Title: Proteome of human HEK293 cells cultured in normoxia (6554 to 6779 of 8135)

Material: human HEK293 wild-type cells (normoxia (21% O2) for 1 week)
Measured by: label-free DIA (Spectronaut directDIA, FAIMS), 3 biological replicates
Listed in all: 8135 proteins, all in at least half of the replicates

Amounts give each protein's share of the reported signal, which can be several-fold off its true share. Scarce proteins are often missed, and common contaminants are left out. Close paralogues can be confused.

MIF4GD: 4.4 ppm; RUSC1: 4.4 ppm; FBXW8: 4.4 ppm; ALKBH7: 4.4 ppm; TSEN54: 4.4 ppm; RAD54L2: 4.4 ppm; ZBTB39: 4.4 ppm; VHL: 4.4 ppm; MGAT5: 4.4 ppm; KHDC4: 4.4 ppm; FUNDC1: 4.4 ppm; TMEM35B: 4.4 ppm; CEBPA: 4.4 ppm; PHLDA3: 4.4 ppm; PLPP1: 4.4 ppm.
HVCN1: 4.4 ppm; TFAP4: 4.4 ppm; CCM2: 4.4 ppm; SMARCAL1: 4.4 ppm; HPS5: 4.4 ppm; SETMAR: 4.4 ppm; PXN: 4.4 ppm; B4GALT4: 4.4 ppm; PPM1E: 4.4 ppm; LDLRAP1: 4.4 ppm; CCDC138: 4.4 ppm; PTPRU: 4.4 ppm; NOS1AP: 4.4 ppm; CTU1: 4.3 ppm; DPH2: 4.3 ppm.
SNX11: 4.3 ppm; GSTA4: 4.3 ppm; SCAPER: 4.3 ppm; PLEKHH3: 4.3 ppm; DXO: 4.3 ppm; ANKMY2: 4.3 ppm; NBEAL1: 4.3 ppm; SLC2A13: 4.3 ppm; PAQR3: 4.3 ppm; MARCHF6: 4.3 ppm; FRMD6: 4.3 ppm; VAV2: 4.3 ppm; LONRF2: 4.3 ppm; PHF20L1: 4.3 ppm; SAC3D1: 4.3 ppm.
AAGAB: 4.3 ppm; PMS2: 4.3 ppm; NCOA1: 4.3 ppm; FAM83G: 4.3 ppm; RAB36: 4.3 ppm; NADK: 4.3 ppm; TNFRSF10D: 4.3 ppm; SH3GL3: 4.3 ppm; DYNLT1: 4.3 ppm; TUBGCP6: 4.3 ppm; AKAP5: 4.3 ppm; SMYD2: 4.3 ppm; FAM83D: 4.3 ppm; KDM4A: 4.3 ppm; IFRD1: 4.3 ppm.
HTRA1: 4.3 ppm; KHNYN: 4.3 ppm; HOMER3: 4.3 ppm; RBIS: 4.3 ppm; ELP4: 4.3 ppm; DLGAP4: 4.3 ppm; TATDN3: 4.3 ppm; MFSD6: 4.3 ppm; DPP7: 4.3 ppm, detected in 2 of 3; EVI5L: 4.3 ppm; ABL1: 4.2 ppm; COBLL1: 4.2 ppm; MADD: 4.2 ppm; AIG1: 4.2 ppm, detected in 2 of 3; PJA2: 4.2 ppm.
SMG7: 4.2 ppm; CHTF8: 4.2 ppm; PLEKHM2: 4.2 ppm; ZMYM1: 4.2 ppm; ZC3H10: 4.2 ppm; STEEP1: 4.2 ppm; HLA-E: 4.2 ppm; VPS37B: 4.2 ppm; GPAT3: 4.2 ppm; INPP4A: 4.2 ppm; CAMK4: 4.2 ppm; PLEKHF1: 4.2 ppm; INO80C: 4.2 ppm; RPAIN: 4.2 ppm; MTERF1: 4.2 ppm.
PSRC1: 4.2 ppm; NKAPD1: 4.2 ppm; RFWD3: 4.2 ppm; CST3: 4.2 ppm; RNF14: 4.2 ppm; TIAM1: 4.2 ppm; MPND: 4.2 ppm; CKAP2L: 4.2 ppm; STRIP2: 4.2 ppm; SLC25A32: 4.2 ppm; ZFAND1: 4.2 ppm; NOTCH1: 4.2 ppm; GALNT16: 4.2 ppm; IFT88: 4.2 ppm; DNAJB2: 4.2 ppm.
PDP2: 4.2 ppm; CLMN: 4.1 ppm; CPA1: 4.1 ppm; SLC6A6: 4.1 ppm; IREB2: 4.1 ppm; PBLD: 4.1 ppm; TAF1A: 4.1 ppm; HPS3: 4.1 ppm; ESRP2: 4.1 ppm; TPRN: 4.1 ppm; ZNF483: 4.1 ppm; SEPTIN5: 4.1 ppm; MAP3K5: 4.1 ppm; NR2C1: 4.1 ppm; PRELID1: 4.1 ppm.
WRN: 4.1 ppm; TTC9: 4.1 ppm; ABHD15: 4.1 ppm; UBE2J2: 4.1 ppm; FBXL19: 4.1 ppm; FANCL: 4.1 ppm; OXSM: 4.1 ppm; ACVR1: 4.1 ppm; E2F6: 4.1 ppm; TCF12: 4.1 ppm; TJAP1: 4.1 ppm; BORCS8: 4.1 ppm; MRTFB: 4.1 ppm; ACYP2: 4.1 ppm; PLEKHF2: 4.1 ppm.
ACY1: 4.1 ppm; SHC1: 4.1 ppm; SLC25A30: 4.1 ppm; LPAR1: 4.1 ppm; SEMA3C: 4.1 ppm; UIMC1: 4.1 ppm; DECR2: 4.1 ppm; FCHSD2: 4.1 ppm; ZNF777: 4.1 ppm; STX2: 4 ppm; MUS81: 4 ppm; MOCS1: 4 ppm; MAGI1: 4 ppm; SPHK2: 4 ppm; MOSPD1: 4 ppm.
UVRAG: 4 ppm; LMTK2: 4 ppm; TNIK: 4 ppm; CNNM1: 4 ppm; NAA38: 4 ppm; PROSER2: 4 ppm; SNAP91: 4 ppm; CROCC: 4 ppm; NCOA4: 4 ppm; CACNB3: 4 ppm; FIGNL1: 4 ppm; DIAPH2: 4 ppm; POMP: 4 ppm; ALG12: 4 ppm; FRS2: 4 ppm.
TMEM101: 4 ppm; RCCD1: 4 ppm; AMACR: 4 ppm; RAVER2: 4 ppm; CRIM1: 4 ppm; HEATR5A: 4 ppm; TXNL4B: 4 ppm; FAM76A: 4 ppm; YOD1: 4 ppm; MTMR3: 4 ppm; SLC39A1: 4 ppm; GNA12: 4 ppm; CDR2L: 4 ppm; LRP8: 4 ppm; COG3: 4 ppm.
CNTN1: 4 ppm; CRADD: 4 ppm; RUFY3: 4 ppm; ADAT3: 4 ppm; SLBP: 4 ppm; COX18: 4 ppm; AZGP1: 4 ppm; SP100: 4 ppm; AP1AR: 3.9 ppm, detected in 2 of 3; STEAP2: 3.9 ppm; JOSD2: 3.9 ppm; IL17RA: 3.9 ppm; MICAL1: 3.9 ppm; NUFIP1: 3.9 ppm; SIX5: 3.9 ppm.
IRAK4: 3.9 ppm; ZNF689: 3.9 ppm; PMS1: 3.9 ppm; PAXX: 3.9 ppm; GEMIN8: 3.9 ppm, detected in 2 of 3; GON4L: 3.9 ppm; HDAC7: 3.9 ppm; GDPGP1: 3.9 ppm; MALSU1: 3.9 ppm; MAGED1: 3.9 ppm; SUPT3H: 3.9 ppm; LZTR1: 3.9 ppm; ZDHHC18: 3.9 ppm; THAP4: 3.9 ppm; MBTPS1: 3.9 ppm.
EAPP: 3.9 ppm; ADCK1: 3.9 ppm; SLC9A7: 3.9 ppm; TIMM17A: 3.9 ppm; NMI: 3.9 ppm; BTBD9: 3.9 ppm; APH1B: 3.9 ppm; JADE1: 3.9 ppm; ARHGAP27: 3.9 ppm; TMEM126B: 3.9 ppm; SEMA6A: 3.9 ppm; NOTCH3: 3.9 ppm; TTC7A: 3.9 ppm; PSMG4: 3.9 ppm; DENND4A: 3.9 ppm.
PTP4A2: 3.9 ppm.